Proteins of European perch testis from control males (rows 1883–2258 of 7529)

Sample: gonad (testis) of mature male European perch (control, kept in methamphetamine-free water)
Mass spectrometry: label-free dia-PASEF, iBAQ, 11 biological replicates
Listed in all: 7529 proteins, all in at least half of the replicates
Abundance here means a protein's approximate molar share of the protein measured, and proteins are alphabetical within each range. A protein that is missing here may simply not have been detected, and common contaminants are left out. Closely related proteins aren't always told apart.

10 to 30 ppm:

| gene or accession | description |
| --- | --- |
| A0A484BYJ1 | Ig-like domain-containing protein |
| A0A484BZ65 | PH domain-containing protein |
| A0A484BZD1 | Signal transducer and activator of transcription |
| A0A484C2Y2 | HMG box domain-containing protein |
| A0A484C470 | Uncharacterized protein |
| A0A484C4Q0 | ELAV-like protein |
| A0A484C691 | Clavesin-1 |
| A0A484C6S1 | Uncharacterized protein |
| A0A484C6Z3 | L-fuconate dehydratase |
| A0A484C7D3 | Aspartyl/asparaginy/proline hydroxylase domain-containing protein |
| A0A484CBK7 | Eukaryotic translation initiation factor 3 subunit A |
| A0A484CCR6 | DUF3719 domain-containing protein |
| A0A484CE33 | Myristoylated alanine-rich C-kinase substrate |
| A0A484CF87 | Acetyl-CoA carboxylase kinase |
| A0A484CH61 | Uncharacterized protein |
| A0A484CHF8 | Protein TANC2-like |
| A0A484CI08 | Nck-associated protein 1 |
| A0A484CIJ0 | GYF domain-containing protein |
| A0A484CJN1 | HCLS1-associated protein X-1 |
| A0A484CL40 | SMB domain-containing protein |
| A0A484CLU6 | Procollagen C-endopeptidase enhancer a |
| A0A484CME9 | Ubiquitin-like domain-containing protein |
| A0A484CMU3 | Gamma-aminobutyric acid (GABA) A receptor, alpha 6b |
| A0A484CNQ7 | Major vault protein |
| A0A484CP97 | Bromodomain-containing protein 2 |
| A0A484CPE8 | Eukaryotic translation initiation factor 3 subunit E |
| A0A484CQ86 | Uncharacterized protein |
| A0A484CRU4 | Chloride intracellular channel protein |
| A0A484CSU1 | C2H2-type domain-containing protein |
| A0A484CTY8 | POU-specific domain-containing protein |
| A0A484CUJ3 | Kinesin-associated protein 3 |
| A0A484CW40 | Eph LBD domain-containing protein |
| A0A484CW71 | RRM domain-containing protein |
| A0A484CX41 | RRM domain-containing protein |
| A0A484CXM5 | Glyoxalase domain-containing protein 5 |
| A0A484CXS1 | NF-kappa-B essential modulator NEMO CC2-LZ domain-containing protein |
| A0A484CY30 | Uncharacterized protein |
| A0A484CYM1 | omega-amidase |
| A0A484CZT4 | BOS complex subunit NCLN |
| A0A484D0P2 | Epidermal growth factor receptor pathway substrate 15 |
| A0A484D0Q3 | Perilipin |
| A0A484D202 | proline--tRNA ligase |
| A0A484D2E3 | Transporter |
| A0A484D3I5 | PH domain-containing protein |
| A0A484D3X2 | Homeobox domain-containing protein |
| A0A484D5M5 | Protein RER1 |
| A0A484D5R3 | Rho-GAP domain-containing protein |
| A0A484D658 | Zinc finger CCCH-type with G patch domain-containing protein |
| A0A484D712 | Thioredoxin-interacting protein |
| A0A484D8T0 | ubiquitinyl hydrolase 1 |
| A0A484D912 | Alpha-carbonic anhydrase domain-containing protein |
| A0A484DB61 | NTR domain-containing protein |
| A0A484DDS3 | TGF-beta family profile domain-containing protein |
| A0A484DF48 | CHCH domain-containing protein |
| A0A484DFJ9 | AMP deaminase |
| A0A484DFZ4 | Nucleolar protein 56 |
| A0A484DGN4 | Fibronectin type-III domain-containing protein |
| A0A484DH66 | VOC domain-containing protein |
| A0A484DJR1 | RING-type domain-containing protein |
| A0A484DK75 | Eukaryotic translation initiation factor 3 subunit K |
| A0A484DKS7 | Protein kinase C |
| A0A484DM78 | C2H2-type domain-containing protein |
| A0A484DMS6 | Heart- and neural crest derivatives-expressed protein 2 |
| A0A484DNI8 | LRP chaperone MESD |
| A0A484DNV5 | Centlein |
| A0A484DPY7 | Polymerase nucleotidyl transferase domain-containing protein |
| A0A484DR35 | Ras GTPase-activating-like protein IQGAP1 |
| A0A6A5DM01 | ADP-ribosylation factor-like protein 13B |
| A0A6A5DM69 | Ig-like domain-containing protein |
| A0A6A5DMD2 | SMP-30/Gluconolactonase/LRE-like region domain-containing protein |
| A0A6A5DMQ0 | Chimaerin |
| A0A6A5DN86 | Integrin beta |
| A0A6A5DPU1 | Cyclin-dependent kinase 5 activator |
| A0A6A5DQ58 | Iodothyronine deiodinase |
| A0A6A5DR62 | Protein transport protein SEC23 |
| A0A6A5DS19 | Adenine phosphoribosyltransferase |
| A0A6A5DTZ3 | Ubiquitin-like-conjugating enzyme ATG3 |
| A0A6A5DUQ9 | Calpain catalytic domain-containing protein |
| A0A6A5DV63 | ATP-dependent 6-phosphofructokinase |
| A0A6A5DWC3 | Nidogen |
| A0A6A5DWL9 | Thromboxane A2 receptor |
| A0A6A5DWN0 | Putative nuclease HARBI1 |
| A0A6A5DWU9 | Glutathione S-transferase LANCL1 |
| A0A6A5DZ09 | ELAV-like protein |
| A0A6A5DZ15 | Tropomyosin alpha-3 chain |
| A0A6A5DZ25 | Extracellular sulfatase |
| A0A6A5E0W9 | Lipocalin/cytosolic fatty-acid binding domain-containing protein |
| A0A6A5E1C9 | Epoxide hydrolase |
| A0A6A5E1I4 | Uncharacterized protein |
| A0A6A5E251 | Galactocerebrosidase |
| A0A6A5E2R5 | Heme-binding protein 2 |
| A0A6A5E379 | Dehydrogenase/reductase (SDR family) member 12 |
| A0A6A5E3M1 | BHLH domain-containing protein |
| A0A6A5E3T9 | Serine/threonine-protein kinase OSR1 |
| A0A6A5E480 | Uncharacterized protein |
| A0A6A5E4G4 | glycogenin glucosyltransferase |
| A0A6A5E5U4 | Large ribosomal subunit protein uL22 |
| A0A6A5E6A6 | DUF4200 domain-containing protein |
| A0A6A5E6H6 | histidine--tRNA ligase |
| A0A6A5E6L0 | Pre-mRNA-processing factor 19 |
| A0A6A5E737 | Uncharacterized protein |
| A0A6A5E795 | Purine-rich element binding protein Aa |
| A0A6A5E7D6 | small monomeric GTPase |
| A0A6A5E7N4 | A kinase-anchoring proteins AKAP-5 and AKAP-12 calmodulin (CaM)-binding domain-containing protein |
| A0A6A5E7Y9 | PDZ domain-containing protein |
| A0A6A5E8N0 | Mitochondrial import inner membrane translocase subunit TIM14 |
| A0A6A5E8P5 | SOCS box domain-containing protein |
| A0A6A5E8U3 | Staphylococcal nuclease domain-containing protein |
| A0A6A5E994 | Sulfurtransferase |
| A0A6A5E9P3 | PPM-type phosphatase domain-containing protein |
| A0A6A5EA50 | NADP-retinol dehydrogenase |
| A0A6A5EA72 | Nuclear factor 1 |
| A0A6A5EAA0 | Retinol dehydrogenase 14 |
| A0A6A5EAC0 | Fibrillar collagen NC1 domain-containing protein |
| A0A6A5EB23 | Spermatogenesis-associated protein 2 PUB-like domain-containing protein |
| A0A6A5EBF1 | Large ribosomal subunit protein mL64 |
| A0A6A5EBX6 | Peroxisome assembly protein 12 |
| A0A6A5EC14 | Gamma-tubulin complex component |
| A0A6A5ECK8 | Serine/threonine-protein phosphatase |
| A0A6A5ECN8 | Pleckstrin homology-like domain family A member 2 |
| A0A6A5ED42 | Delta(14)-sterol reductase LBR |
| A0A6A5EDD8 | V-type proton ATPase subunit E |
| A0A6A5EEI5 | non-specific serine/threonine protein kinase |
| A0A6A5EEX2 | Jupiter microtubule associated homolog 1b |
| A0A6A5EEY0 | Exostosin GT47 domain-containing protein |
| A0A6A5EFB3 | Cytochrome P450 |
| A0A6A5EFT7 | C1q domain-containing protein |
| A0A6A5EG13 | NF-kappa-B inhibitor-interacting Ras-like protein 2 |
| A0A6A5EG75 | Trafficking protein particle complex subunit |
| A0A6A5EG84 | Akirin 1 |
| A0A6A5EGR1 | RanBP2-type domain-containing protein |
| A0A6A5EGR6 | Limb region 1 protein homolog |
| A0A6A5EH59 | Proteasome activator complex subunit 3 |
| A0A6A5EHE7 | Glycosyl transferase family 1 domain-containing protein |
| A0A6A5EHY3 | Coiled-coil domain-containing protein 6 |
| A0A6A5EHY5 | Ubiquitin-fold modifier 1 |
| A0A6A5EI46 | PABS domain-containing protein |
| A0A6A5EI75 | CXXC-type zinc finger protein 5 |
| A0A6A5EIB5 | Matrix-remodelling associated 7 |
| A0A6A5EIZ3 | Eukaryotic translation initiation factor 3 subunit C |
| A0A6A5EJI8 | IF rod domain-containing protein |
| A0A6A5EKI2 | COMM domain-containing protein 6 |
| A0A6A5EKM4 | J domain-containing protein |
| A0A6A5EKX7 | Alpha/beta hydrolase fold-3 domain-containing protein |
| A0A6A5ELB7 | Alpha-aspartyl dipeptidase |
| A0A6A5ELD2 | Akirin-2 |
| A0A6A5ELH1 | Protein-L-isoaspartate(D-aspartate) O-methyltransferase |
| A0A6A5ELZ2 | DFDF domain-containing protein |
| A0A6A5EMQ3 | UBZ1-type domain-containing protein |
| A0A6A5EN17 | RanBD1 domain-containing protein |
| A0A6A5ENF5 | PDZ domain-containing protein |
| A0A6A5EP97 | Dehydrogenase/reductase (SDR family) member 4 |
| A0A6A5EPA0 | AP-3 complex subunit beta |
| A0A6A5EPJ3 | RING-type domain-containing protein |
| A0A6A5EPT3 | Translation initiation factor eIF2B subunit alpha |
| A0A6A5EQA4 | E2 ubiquitin-conjugating enzyme |
| A0A6A5EQU3 | Protein-serine/threonine kinase |
| A0A6A5EQV1 | Translation initiation factor eIF2B subunit epsilon |
| A0A6A5ERP6 | Serine/threonine protein phosphatase 2A regulatory subunit |
| A0A6A5ERT9 | Carboxymuconolactone decarboxylase-like domain-containing protein |
| A0A6A5ES20 | S1 motif domain-containing protein |
| A0A6A5ESA4 | Small nuclear ribonucleoprotein-associated protein |
| A0A6A5ESU7 | Choline/carnitine acyltransferase domain-containing protein |
| A0A6A5ETB3 | Haloacid dehalogenase-like hydrolase domain-containing protein 2 |
| A0A6A5EU43 | Cilia- and flagella-associated protein 69 ARM repeats domain-containing protein |
| A0A6A5EVS8 | Uncharacterized protein |
| A0A6A5EWL1 | Renin receptor |
| A0A6A5EWM6 | [histone H3]-trimethyl-L-lysine(27) demethylase |
| A0A6A5EWM9 | Aldehyde dehydrogenase |
| A0A6A5EX45 | Contactin associated protein-like 5a |
| A0A6A5EY54 | BZIP domain-containing protein |
| A0A6A5EY60 | Zinc finger PHD-type domain-containing protein |
| A0A6A5EYV8 | Triokinase/FMN cyclase |
| A0A6A5EZC4 | RGS domain-containing protein |
| A0A6A5EZR3 | Beta-1,4-mannosyl-glycoprotein 4-beta-N-acetylglucosaminyltransferase |
| A0A6A5EZR5 | U1 small nuclear ribonucleoprotein 70 kDa |
| A0A6A5EZT3 | 4-aminobutyrate aminotransferase, mitochondrial |
| A0A6A5EZW5 | Calreticulin |
| A0A6A5F0A7 | RRM domain-containing protein |
| A0A6A5F0N9 | Proteasome subunit beta |
| A0A6A5F0Y0 | Metadherin a |
| A0A6A5F2F7 | Homeobox domain-containing protein |
| A0A6A5F3G6 | Adenylyl cyclase-associated protein |
| A0A6A5F3I5 | Protein kinase domain-containing protein |
| A0A6A5F3J1 | Ran guanine nucleotide release factor |
| A0A6A5F3M5 | Amidophosphoribosyltransferase |
| A0A6A5F3N3 | Heterogeneous nuclear ribonucleoprotein K |
| A0A6A5F3U5 | Prostaglandin E2 receptor EP4 subtype |
| A0A6A5F425 | methenyltetrahydrofolate cyclohydrolase |
| A0A6A5F466 | adenylate cyclase |
| A0A6A5F509 | methylcrotonoyl-CoA carboxylase |
| A0A6A5F526 | MYND-type domain-containing protein |
| A0A6A5F640 | Kelch domain-containing protein 10 |
| A0A6A5F6S3 | Lon protease homolog, mitochondrial |
| A0A6A5F727 | CYRIA/CYRIB Rac1 binding domain-containing protein |
| A0A6A5F7B5 | Haloacid dehalogenase-like hydrolase domain-containing 5 |
| A0A6A5F7P9 | Alpha-galactosidase |
| A0A6A5F7W5 | ADP-dependent glucokinase |
| A0A6A5F865 | Calumenin-b |
| A0A6A5F8P4 | FAD/NAD(P)-binding domain-containing protein |
| A0A6A5F8Q6 | Uncharacterized protein |
| A0A6A5F927 | Interferon regulatory factor |
| A0A6A5F9J7 | peptidylprolyl isomerase |
| A0A6A5F9U8 | Myeloid leukemia factor 2 |
| A0A6A5FA08 | J domain-containing protein |
| A0A6A5FB29 | Lipase maturation factor |
| A0A6A5FB31 | Nucleoside phosphorylase domain-containing protein |
| A0A6A5FB78 | Uncharacterized protein |
| A0A6A5FCJ5 | Succinate-semialdehyde dehydrogenase |
| A0A6A5FCN0 | Nucleoside diphosphate-linked moiety X motif 17 |
| A0A6A5FD72 | TBC1 domain family member 31 |
| A0A6A5FD82 | RRM domain-containing protein |
| A0A6A5FDB7 | Mitochondrial import receptor subunit TOM70 |
| A0A6A5FDG9 | Uncharacterized protein |
| A0A6A5FE55 | Glutathione synthetase |
| A0A6A5FE61 | Breast carcinoma-amplified sequence 1 |
| A0A6A5FEF7 | Osteoclast-stimulating factor 1 |
| A0A6A5FF77 | Peptidase M24 domain-containing protein |
| A0A6A5FFC3 | Protein-glutamine gamma-glutamyltransferase 2 |
| A0A6A5FFH0 | U5 small nuclear ribonucleoprotein 200 kDa helicase |
| A0A6A5FG38 | Arpin |
| A0A6A5FGP0 | Hcy-binding domain-containing protein |
| A0A6A5FGY3 | S-adenosylmethionine synthase |
| A0A6A5FGZ8 | Methylthioribose-1-phosphate isomerase |
| A0A6A5FH44 | C2H2-type domain-containing protein |
| A0A6A5FH75 | Synaptosomal-associated protein 29 |
| A0A6A5FHD6 | NADPH--cytochrome P450 reductase |
| A0A6A5FI14 | Synaptopodin 2b |
| A0A6A5FIA8 | NADP-dependent oxidoreductase domain-containing protein |
| A0A6A5FIE0 | Dynactin subunit 2 |
| A0A6A5FIE8 | Ubiquilin 4 |
| A0A6A5FJ01 | Sarcolemma associated protein b |
| A0A6A5FJL3 | HotDog ACOT-type domain-containing protein |
| A0A6A5FJR2 | RRM domain-containing protein |
| A0A6A5FKI9 | Uncharacterized protein |
| A0A6A5FKW7 | RRM domain-containing protein |
| A0A6A5FL53 | Actin-associated protein FAM107A |
| A0A6A5FM10 | E3 ubiquitin-protein ligase |
| A0A6A5FMB2 | Tyrosine-protein phosphatase domain-containing protein |
| A0A6A5FMB5 | Protein phosphatase 1 regulatory subunit 16A |
| A0A6A5FMP9 | Choline transporter-like protein |
| A0A6A5FNI8 | DNA/RNA-binding protein Alba-like domain-containing protein |
| A0A6A5FNN7 | Actin-related protein 2/3 complex subunit 4 |
| A0A6A5FNZ6 | C1q domain-containing protein |
| A0A6A5FPH2 | Telomeric repeat-binding factor 2-interacting protein 1 |
| A0A6A5FQK6 | Leucine-rich repeat protein SHOC-2 |
| A0A6A5FR66 | Neuromodulin |
| A0A6A5FR68 | VWFA domain-containing protein |
| A0A6A5FRK8 | Phosphoglucomutase-2 |
| A0A6A5FRW9 | Transmembrane protein 192 |
| EPR50_G00000660 | Cadherin Y-type LIR-motif domain-containing protein |
| EPR50_G00000900 | Metalloendopeptidase |
| EPR50_G00005480 | Protein kinase domain-containing protein |
| EPR50_G00011520 | BZIP domain-containing protein |
| EPR50_G00016150 | Transcription factor SOX-10 |
| EPR50_G00016170 | PH domain-containing protein |
| EPR50_G00022210 | Uncharacterized protein |
| EPR50_G00022770 | Uncharacterized protein |
| EPR50_G00024040 | RNA helicase |
| EPR50_G00032430 | Clarin 1 |
| EPR50_G00038320 | receptor protein-tyrosine kinase |
| EPR50_G00039710 | RRM domain-containing protein |
| EPR50_G00051210 | TGF-beta family profile domain-containing protein |
| EPR50_G00053410 | C2H2-type domain-containing protein |
| EPR50_G00058410 | MARVEL domain-containing protein |
| EPR50_G00058640 | DNA/RNA-binding protein Alba-like domain-containing protein |
| EPR50_G00061240 | Ig-like domain-containing protein |
| EPR50_G00065490 | Tubulin polymerization-promoting protein |
| EPR50_G00067480 | WH2 domain-containing protein |
| EPR50_G00078870 | Selenoprotein K |
| EPR50_G00079290 | TOG domain-containing protein |
| EPR50_G00082230 | Protein NDRG3 |
| EPR50_G00083680 | fructose-2,6-bisphosphate 2-phosphatase |
| EPR50_G00083780 | Peptidase metallopeptidase domain-containing protein |
| EPR50_G00084730 | CUB domain-containing protein |
| EPR50_G00092750 | PCNA-associated factor |
| EPR50_G00097190 | Peptidase S1 domain-containing protein |
| EPR50_G00105450 | RRM domain-containing protein |
| EPR50_G00105950 | Uncharacterized protein |
| EPR50_G00113830 | Ig-like domain-containing protein |
| EPR50_G00130080 | SAP domain-containing protein |
| EPR50_G00132930 | C2H2-type domain-containing protein |
| EPR50_G00133170 | Inhibin beta A chain |
| EPR50_G00150220 | Fibrillar collagen NC1 domain-containing protein |
| EPR50_G00164090 | Homeobox domain-containing protein |
| EPR50_G00164720 | Uncharacterized protein |
| EPR50_G00168320 | SH3 domain-containing protein |
| EPR50_G00172490 | CS domain-containing protein |
| EPR50_G00174820 | Opioid growth factor receptor (OGFr) conserved domain-containing protein |
| EPR50_G00180920 | SH3 domain-containing protein |
| EPR50_G00199730 | CD99 antigen-like protein 2 |
| EPR50_G00201280 | Protein kinase domain-containing protein |
| EPR50_G00211980 | Uncharacterized protein |
| EPR50_G00236360 | Uncharacterized protein |
| EPR50_G00239260 | Rho-GAP domain-containing protein |
| EPR50_G00243740 | Immunoglobulin subtype domain-containing protein |
| PFLUV_G00000690 | Uncharacterized protein |
| PFLUV_G00001350 | ETAA1 activator of ATR kinase |
| PFLUV_G00002350 | Uncharacterized protein |
| PFLUV_G00007940 | Uncharacterized protein |
| PFLUV_G00015760 | Uncharacterized protein |
| PFLUV_G00016530 | KASH domain-containing protein |
| PFLUV_G00030440 | Ig-like domain-containing protein |
| PFLUV_G00035440 | Carbohydrate sulfotransferase |
| PFLUV_G00041060 | Calpastatin |
| PFLUV_G00042860 | IF rod domain-containing protein |
| PFLUV_G00053230 | Family with sequence similarity 120C |
| PFLUV_G00056260 | Uncharacterized protein |
| PFLUV_G00063170 | Calponin-homology (CH) domain-containing protein |
| PFLUV_G00063920 | Proprotein convertase subtilisin/kexin type 1 inhibitor, like |
| PFLUV_G00071700 | Uncharacterized protein |
| PFLUV_G00073450 | C2H2-type domain-containing protein |
| PFLUV_G00073710 | NAD(P)-binding domain-containing protein |
| PFLUV_G00088480 | BRCT domain-containing protein |
| PFLUV_G00093640 | Zinc finger protein 609 |
| PFLUV_G00094150 | Protein kinase domain-containing protein |
| PFLUV_G00096850 | RRM domain-containing protein |
| PFLUV_G00100310 | Uncharacterized protein |
| PFLUV_G00105680 | Peptidase M3A/M3B catalytic domain-containing protein |
| PFLUV_G00116270 | MHC class I-like antigen recognition-like domain-containing protein |
| PFLUV_G00124050 | Uncharacterized protein |
| PFLUV_G00126850 | Major facilitator superfamily (MFS) profile domain-containing protein |
| PFLUV_G00127980 | FAST kinase leucine-rich domain-containing protein |
| PFLUV_G00131640 | SH2 domain-containing protein |
| PFLUV_G00135370 | Coiled-coil domain-containing protein 178 |
| PFLUV_G00138780 | Poly [ADP-ribose] polymerase |
| PFLUV_G00143650 | carbamoyl-phosphate synthase (ammonia) |
| PFLUV_G00146210 | Collagen IV NC1 domain-containing protein |
| PFLUV_G00146220 | Collagen IV NC1 domain-containing protein |
| PFLUV_G00149530 | DnaJ homolog subfamily B member 11 |
| PFLUV_G00150730 | Ig-like domain-containing protein |
| PFLUV_G00154560 | Fibrillar collagen NC1 domain-containing protein |
| PFLUV_G00154810 | C2H2-type domain-containing protein |
| PFLUV_G00160070 | Uncharacterized protein |
| PFLUV_G00161310 | PH domain-containing protein |
| PFLUV_G00162520 | Uncharacterized protein |
| PFLUV_G00164790 | Uncharacterized protein |
| PFLUV_G00169050 | Neuropeptide Y receptor type 2 |
| PFLUV_G00169080 | Fibrinogen C-terminal domain-containing protein |
| PFLUV_G00170580 | Uncharacterized protein |
| PFLUV_G00171010 | Uncharacterized protein |
| PFLUV_G00171600 | Acyltransferase |
| PFLUV_G00174970 | Jupiter microtubule associated homolog 2 |
| PFLUV_G00181340 | Pentraxin family member |
| PFLUV_G00185050 | Microtubule-associated protein |
| PFLUV_G00186640 | Pyrin domain-containing protein |
| PFLUV_G00186740 | Myb-like domain-containing protein |
| PFLUV_G00187010 | G-protein coupled receptors family 1 profile domain-containing protein |
| PFLUV_G00188800 | DNA ligase |
| PFLUV_G00193490 | Protein FAM76B |
| PFLUV_G00197630 | THAP-type domain-containing protein |
| PFLUV_G00199100 | AKNA domain-containing protein |
| PFLUV_G00200530 | Hsp90 co-chaperone Cdc37-like 1 |
| PFLUV_G00201180 | Myeloid-specific peroxidase |
| PFLUV_G00215450 | DUF4685 domain-containing protein |
| PFLUV_G00216070 | Uncharacterized protein |
| PFLUV_G00216960 | Ig-like domain-containing protein |
| PFLUV_G00219080 | Uncharacterized protein |
| PFLUV_G00219490 | PH domain-containing protein |
| PFLUV_G00220780 | RNA helicase |
| PFLUV_G00222280 | Collagen alpha-1(XVII) chain-like |
| PFLUV_G00225830 | Ig-like domain-containing protein |
| PFLUV_G00229310 | ALMS motif domain-containing protein |
| PFLUV_G00236000 | Eukaryotic translation initiation factor 4eb |
| PFLUV_G00237600 | CCHC-type domain-containing protein |
| PFLUV_G00239200 | Chromo domain-containing protein |
| PFLUV_G00242500 | G-protein coupled receptors family 1 profile domain-containing protein |
| PFLUV_G00246980 | Leucine-rich repeat-containing protein 18 |
| PFLUV_G00255770 | Phosphodiesterase |
| PFLUV_G00262070 | Nuclear pore complex protein |
| PFLUV_G00262790 | Tyrosine 3-monooxygenase-like ACT domain-containing protein |
| PFLUV_G00266610 | Sushi domain-containing protein |
| PFLUV_G00266680 | AXH domain-containing protein |
| PFLUV_G00267320 | Transcription factor E2F7 |
| PFLUV_G00269240 | BCL6 corepressor |
| PFLUV_G00274580 | Centrosomal protein of 70 kDa |